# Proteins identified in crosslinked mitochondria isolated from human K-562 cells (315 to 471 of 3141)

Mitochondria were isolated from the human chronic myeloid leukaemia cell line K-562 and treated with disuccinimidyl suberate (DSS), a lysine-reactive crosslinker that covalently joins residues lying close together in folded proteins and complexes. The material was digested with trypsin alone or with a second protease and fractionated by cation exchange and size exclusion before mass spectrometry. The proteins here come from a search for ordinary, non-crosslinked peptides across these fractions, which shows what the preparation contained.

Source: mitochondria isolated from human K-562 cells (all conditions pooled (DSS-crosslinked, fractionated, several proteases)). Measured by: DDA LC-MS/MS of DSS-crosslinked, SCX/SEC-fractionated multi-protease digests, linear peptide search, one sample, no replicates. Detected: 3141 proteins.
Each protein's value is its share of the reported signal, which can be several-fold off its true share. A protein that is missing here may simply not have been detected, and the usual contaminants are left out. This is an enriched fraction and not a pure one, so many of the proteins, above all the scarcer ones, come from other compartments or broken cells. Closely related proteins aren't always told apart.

| rank | gene | protein name | abundance (ppm) | usual location |
| --- | --- | --- | --- | --- |
| 315 | ESYT1 | Extended synaptotagmin-1 | 460 | endoplasmic reticulum and cell membrane |
| 316 | CCDC51 | Mitochondrial potassium channel | 460 | mitochondrion |
| 317 | FAF2 | FAS-associated factor 2 | 460 | cytoplasm and lipid droplet |
| 318 | NADK2 | NAD kinase 2, mitochondrial | 460 | mitochondrion |
| 319 | PLOD1 | Procollagen-lysine,2-oxoglutarate 5-dioxygenase 1 | 460 | rough endoplasmic reticulum membrane |
| 320 | PKM | Pyruvate kinase PKM | 460 | cytoplasm and nucleus |
| 321 | DLST | Dihydrolipoyllysine-residue succinyltransferase component of 2-oxoglutarate dehydrogenase complex, mitochondrial | 460 | mitochondrion and nucleus |
| 322 | TAMM41 | Phosphatidate cytidylyltransferase, mitochondrial | 450 | mitochondrion |
| 323 | NOA1 | Nitric oxide-associated protein 1 | 450 | mitochondrion |
| 324 | H2AC14/H2AC12/H2AJ/… | Histone H2A type 1-J | 450 | nucleus and chromosome |
| 325 | MRPS31 | Small ribosomal subunit protein mS31 | 450 | mitochondrion |
| 326 | RPL13 | Large ribosomal subunit protein eL13 | 450 | cytoplasm |
| 327 | EARS2 | Nondiscriminating glutamyl-tRNA synthetase EARS2, mitochondrial | 440 | mitochondrion |
| 328 | TECR | Very-long-chain enoyl-CoA reductase | 440 | endoplasmic reticulum |
| 329 | MRPL55 | Large ribosomal subunit protein mL55 | 440 | mitochondrion |
| 330 | MTX2 | Metaxin-2 | 440 | mitochondrion |
| 331 | MRPS6 | Small ribosomal subunit protein bS6m | 440 | mitochondrion |
| 332 | PRKCSH | Glucosidase 2 subunit beta | 440 | endoplasmic reticulum |
| 333 | CPOX | Oxygen-dependent coproporphyrinogen-III oxidase, mitochondrial | 440 | mitochondrion |
| 334 | QRSL1 | Glutamyl-tRNA(Gln) amidotransferase subunit A, mitochondrial | 440 | mitochondrion |
| 335 | NDUFB9 | NADH dehydrogenase [ubiquinone] 1 beta subcomplex subunit 9 | 440 | mitochondrion |
| 336 | BCAP31 | B-cell receptor-associated protein 31 | 430 | endoplasmic reticulum |
| 337 | MIPEP | Mitochondrial intermediate peptidase | 430 | mitochondrion |
| 338 | NDUFB5 | NADH dehydrogenase [ubiquinone] 1 beta subcomplex subunit 5, mitochondrial | 430 | mitochondrion |
| 339 | MRRF | Ribosome-recycling factor, mitochondrial | 430 | mitochondrion |
| 340 | PROCR | Endothelial protein C receptor | 430 | membrane |
| 341 | BSG | Basigin | 430 | melanosome and cell membrane |
| 342 | PREB | Guanine nucleotide-exchange factor SEC12 | 420 | endoplasmic reticulum and nucleus |
| 343 | ATP6V1B2 | V-type proton ATPase subunit B, brain isoform | 420 | apical cell membrane and melanosome |
| 344 | ELAC2 | Zinc phosphodiesterase ELAC protein 2 | 410 | mitochondrion and nucleus |
| 345 | PDHX | Pyruvate dehydrogenase protein X component, mitochondrial | 410 | mitochondrion |
| 346 | HDHD3 | Haloacid dehalogenase-like hydrolase domain-containing protein 3 | 410 |  |
| 347 | MRPL30 | Large ribosomal subunit protein uL30m | 410 | mitochondrion |
| 348 | ACADVL | Very long-chain specific acyl-CoA dehydrogenase, mitochondrial | 410 | mitochondrion |
| 349 | NFU1 | NFU1 iron-sulfur cluster scaffold homolog, mitochondrial | 400 | mitochondrion and cytoplasm |
| 350 | RPL14 | Large ribosomal subunit protein eL14 | 400 | cytoplasm |
| 351 | TMED9 | Transmembrane emp24 domain-containing protein 9 | 400 | endoplasmic reticulum and Golgi |
| 352 | MRPL16 | Large ribosomal subunit protein uL16m | 400 | mitochondrion |
| 353 | LAMP1 | Lysosome-associated membrane glycoprotein 1 | 400 | lysosome and endosome membrane |
| 354 | TIMM8A | Mitochondrial import inner membrane translocase subunit Tim8 A | 390 | mitochondrion |
| 355 | GNB1 | Guanine nucleotide-binding protein G(I)/G(S)/G(T) subunit beta-1 | 390 |  |
| 356 | ATP13A1 | Endoplasmic reticulum transmembrane helix translocase | 390 | endoplasmic reticulum |
| 357 | TIMM50 | Mitochondrial import inner membrane translocase subunit TIM50 | 390 | mitochondrion and nucleus |
| 358 | FOXRED1 | FAD-dependent oxidoreductase domain-containing protein 1 | 390 | mitochondrion |
| 359 | HDHD5 | Haloacid dehalogenase-like hydrolase domain-containing 5 | 390 |  |
| 360 | SLC16A1 | Monocarboxylate transporter 1 | 380 | cell membrane and basolateral cell membrane |
| 361 | NUDT19 | Acyl-coenzyme A diphosphatase NUDT19 | 380 | peroxisome |
| 362 | RAB1A | Ras-related protein Rab-1A | 380 | Golgi and endoplasmic reticulum |
| 363 | NDUFAF7 | Protein arginine methyltransferase NDUFAF7, mitochondrial | 380 | mitochondrion |
| 364 | ROMO1 | Reactive oxygen species modulator 1 | 380 | mitochondrion |
| 365 | COX7C | Cytochrome c oxidase subunit 7C, mitochondrial | 370 | mitochondrion |
| 366 | ACOT9 | Acyl-coenzyme A thioesterase 9, mitochondrial | 370 | mitochondrion |
| 367 | MRPL37 | Large ribosomal subunit protein mL37 | 370 | mitochondrion |
| 368 | MRPS26 | Small ribosomal subunit protein mS26 | 370 | mitochondrion |
| 369 | MRPS34 | Small ribosomal subunit protein mS34 | 370 | mitochondrion |
| 370 | MRPL9 | Large ribosomal subunit protein bL9m | 370 | mitochondrion |
| 371 | POLG | DNA polymerase subunit gamma-1 | 370 | mitochondrion |
| 372 | MRPL53 | Large ribosomal subunit protein mL53 | 360 | mitochondrion |
| 373 | ACTN4 | Alpha-actinin-4 | 360 | nucleus and cytoplasm |
| 374 | EMC7 | Endoplasmic reticulum membrane protein complex subunit 7 | 360 | endoplasmic reticulum |
| 375 | CCDC47 | PAT complex subunit CCDC47 | 360 | endoplasmic reticulum and rough endoplasmic reticulum membrane |
| 376 | TPM3 | Tropomyosin alpha-3 chain | 360 | cytoplasm and cytoskeleton |
| 377 | SEC11A | Signal peptidase complex catalytic subunit SEC11A | 360 | endoplasmic reticulum |
| 378 | NOMO1/NOMO3 | BOS complex subunit NOMO1 | 360 | endoplasmic reticulum |
| 379 | RDH13 | Retinol dehydrogenase 13 | 350 | mitochondrion |
| 380 | RPL26/RPL26L1 | Large ribosomal subunit protein uL24 | 350 | cytoplasm |
| 381 | MTIF2 | Translation initiation factor IF-2, mitochondrial | 350 | mitochondrion |
| 382 | ATAD1 | Outer mitochondrial transmembrane helix translocase | 350 | mitochondrion and peroxisome |
| 383 | NSF | Vesicle-fusing ATPase | 350 | cytoplasm |
| 384 | PTRH1 | Peptidyl-tRNA hydrolase | 350 |  |
| 385 | HTRA2 | Serine protease HTRA2, mitochondrial | 350 | mitochondrion and endoplasmic reticulum |
| 386 | ATP5PF | ATP synthase peripheral stalk subunit F6, mitochondrial | 350 | mitochondrion |
| 387 | AGPAT5 | 1-acyl-sn-glycerol-3-phosphate acyltransferase epsilon | 340 | endoplasmic reticulum and nucleus |
| 388 | MRPL33 | Large ribosomal subunit protein bL33m | 340 | mitochondrion |
| 389 | MRPL51 | Large ribosomal subunit protein mL51 | 340 | mitochondrion |
| 390 | DNAJA3 | DnaJ homolog subfamily A member 3, mitochondrial | 340 | mitochondrion and cytoplasm |
| 391 | MRPL12 | Large ribosomal subunit protein bL12m | 340 | mitochondrion |
| 392 | ACTBL2 | Beta-actin-like protein 2 | 340 | cytoplasm and cytoskeleton |
| 393 | H1-4 | Histone H1.4 | 340 | nucleus and chromosome |
| 394 | MACROD1 | ADP-ribose glycohydrolase MACROD1 | 340 | nucleus |
| 395 | HAX1 | HCLS1-associated protein X-1 | 340 | mitochondrion and endoplasmic reticulum |
| 396 | DDX28 | Probable ATP-dependent RNA helicase DDX28 | 340 | nucleus and mitochondrion |
| 397 | DHTKD1 | 2-oxoadipate dehydrogenase complex component E1 | 340 | mitochondrion |
| 398 | CYB5R1 | NADH-cytochrome b5 reductase 1 | 340 | membrane |
| 399 | ABCB6 | ATP-binding cassette sub-family B member 6 | 340 | cell membrane and mitochondrion |
| 400 | MRM1 | rRNA methyltransferase 1, mitochondrial | 330 | mitochondrion |
| 401 | TFB2M | Dimethyladenosine transferase 2, mitochondrial | 330 | mitochondrion |
| 402 | MRPL40 | Large ribosomal subunit protein mL40 | 330 | mitochondrion |
| 403 | DNAJB11 | DnaJ homolog subfamily B member 11 | 330 | endoplasmic reticulum |
| 404 | PTRH2 | Peptidyl-tRNA hydrolase 2, mitochondrial | 330 | mitochondrion |
| 405 | POFUT1 | GDP-fucose protein O-fucosyltransferase 1 | 330 | endoplasmic reticulum |
| 406 | GSR | Glutathione reductase, mitochondrial | 330 | mitochondrion and cytoplasm |
| 407 | EEF2 | Elongation factor 2 | 320 | cytoplasm and nucleus |
| 408 | GNAI3 | Guanine nucleotide-binding protein G(i) subunit alpha-3 | 320 | cytoplasm and cell membrane |
| 409 | MIA3 | Transport and Golgi organization protein 1 homolog | 320 | endoplasmic reticulum |
| 410 | TIMMDC1 | Complex I assembly factor TIMMDC1, mitochondrial | 310 | mitochondrion |
| 411 | MRPS27 | Small ribosomal subunit protein mS27 | 310 | cytoplasm and mitochondrion |
| 412 | SRM | Spermidine synthase | 310 |  |
| 413 | GATD3 | Glutamine amidotransferase-like class 1 domain-containing protein 3, mitochondrial | 310 | mitochondrion |
| 414 | NDUFS5 | NADH dehydrogenase [ubiquinone] iron-sulfur protein 5 | 310 | mitochondrion |
| 415 | NDUFB8 | NADH dehydrogenase [ubiquinone] 1 beta subcomplex subunit 8, mitochondrial | 310 | mitochondrion |
| 416 | MRPL18 | Large ribosomal subunit protein uL18m | 310 | mitochondrion |
| 417 | MPV17 | Mitochondrial inner membrane protein Mpv17 | 310 | mitochondrion |
| 418 | STXBP2 | Syntaxin-binding protein 2 | 310 |  |
| 419 | RPL8 | Large ribosomal subunit protein uL2 | 310 | cytoplasm |
| 420 | ALDH2 | Aldehyde dehydrogenase, mitochondrial | 310 | mitochondrion |
| 421 | TARS2 | Threonine--tRNA ligase, mitochondrial | 310 | mitochondrion |
| 422 | MRPL47 | Large ribosomal subunit protein uL29m | 300 | mitochondrion |
| 423 | SLIRP | SRA stem-loop-interacting RNA-binding protein, mitochondrial | 300 | mitochondrion and nucleus |
| 424 | CYC1 | Cytochrome c1, heme protein, mitochondrial | 300 | mitochondrion |
| 425 | MYH10 | Myosin-10 | 300 | cell projection and lamellipodium |
| 426 | PPT1 | Palmitoyl-protein thioesterase 1 | 300 | lysosome and secreted |
| 427 | RPL7A | Large ribosomal subunit protein eL8 | 300 | cytoplasm |
| 428 | MICOS13 | MICOS complex subunit MIC13 | 300 | mitochondrion |
| 429 | SCO1 | Protein SCO1 homolog, mitochondrial | 290 | mitochondrion |
| 430 | TIMM21 | Mitochondrial import inner membrane translocase subunit Tim21 | 290 | mitochondrion |
| 431 | STT3A | Dolichyl-diphosphooligosaccharide--protein glycosyltransferase subunit STT3A | 290 | endoplasmic reticulum |
| 432 | PARS2 | Probable proline--tRNA ligase, mitochondrial | 290 | mitochondrion |
| 433 | MFN2 | Mitofusin-2 | 290 | mitochondrion |
| 434 | MYO1D | Unconventional myosin-Id | 290 | cytoplasm and perikaryon |
| 435 | MRPS17 | Small ribosomal subunit protein uS17m | 290 | mitochondrion |
| 436 | MRM3 | rRNA methyltransferase 3, mitochondrial | 290 | mitochondrion |
| 437 | NDUFA7 | NADH dehydrogenase [ubiquinone] 1 alpha subcomplex subunit 7 | 290 | mitochondrion |
| 438 | COA1 | Cytochrome c oxidase assembly factor 1 homolog | 290 | mitochondrion |
| 439 | ABCB8 | Mitochondrial potassium channel ATP-binding subunit | 290 | mitochondrion |
| 440 | COQ8A | Atypical kinase COQ8A, mitochondrial | 280 | mitochondrion |
| 441 | MUL1 | Mitochondrial ubiquitin ligase activator of NFKB 1 | 280 | mitochondrion and peroxisome |
| 442 | IDH3G | Isocitrate dehydrogenase [NAD] subunit gamma, mitochondrial | 280 | mitochondrion |
| 443 | EZR | Ezrin | 280 | apical cell membrane and cell projection |
| 444 | MRPS28 | Small ribosomal subunit protein bS1m | 280 | mitochondrion |
| 445 | TIMM22 | Mitochondrial import inner membrane translocase subunit Tim22 | 280 | mitochondrion |
| 446 | NDUFAB1 | Acyl carrier protein, mitochondrial | 280 | mitochondrion |
| 447 | MRPL17 | Large ribosomal subunit protein bL17m | 280 | mitochondrion |
| 448 | CDK5RAP1 | Mitochondrial tRNA methylthiotransferase CDK5RAP1 | 280 | mitochondrion |
| 449 | TIMM29 | Mitochondrial import inner membrane translocase subunit Tim29 | 280 | mitochondrion |
| 450 | NDUFS8 | NADH dehydrogenase [ubiquinone] iron-sulfur protein 8, mitochondrial | 280 | mitochondrion |
| 451 | MRPL52 | Large ribosomal subunit protein mL52 | 270 | mitochondrion |
| 452 | HIGD2A | HIG1 domain family member 2A, mitochondrial | 270 | mitochondrion |
| 453 | NDUFA2 | NADH dehydrogenase [ubiquinone] 1 alpha subcomplex subunit 2 | 270 | mitochondrion |
| 454 | ARMC1 | Armadillo repeat-containing protein 1 | 270 | cytoplasm and mitochondrion |
| 455 | ACAA1 | 3-ketoacyl-CoA thiolase, peroxisomal | 270 | peroxisome |
| 456 | SPTA1 | Spectrin alpha chain, erythrocytic 1 | 270 | cytoplasm and cytoskeleton |
| 457 | MTDH | Protein LYRIC | 270 | endoplasmic reticulum and nucleus |
| 458 | RPL27 | Large ribosomal subunit protein eL27 | 270 | cytoplasm and cytosol |
| 459 | COMTD1 | Catechol O-methyltransferase domain-containing protein 1 | 270 | membrane |
| 460 | EBP | 3-beta-hydroxysteroid-Delta(8),Delta(7)-isomerase | 270 | endoplasmic reticulum and nucleus |
| 461 | MYDGF | Myeloid-derived growth factor | 270 | secreted and endoplasmic reticulum |
| 462 | KGD4 | Alpha-ketoglutarate dehydrogenase component 4 | 270 | mitochondrion |
| 463 | MICOS10 | MICOS complex subunit MIC10 | 270 | mitochondrion |
| 464 | ATP5ME | ATP synthase F(0) complex subunit e, mitochondrial | 270 | mitochondrion |
| 465 | RPL12 | Large ribosomal subunit protein uL11 | 270 | cytoplasm |
| 466 | LDHA | L-lactate dehydrogenase A chain | 270 | cytoplasm |
| 467 | EHD1 | EH domain-containing protein 1 | 260 | recycling endosome membrane and early endosome membrane |
| 468 | NME2/NME2P1 | Nucleoside diphosphate kinase B | 260 | cytoplasm and cell projection |
| 469 | TUBA1C/TUBA1A/TUBA1B/… | Tubulin alpha-1C chain | 260 | cytoplasm and cytoskeleton |
| 470 | SACM1L | Phosphatidylinositol-3-phosphatase SAC1 | 260 | endoplasmic reticulum and Golgi |
| 471 | DYSF | Dysferlin | 260 | cell membrane and sarcolemma |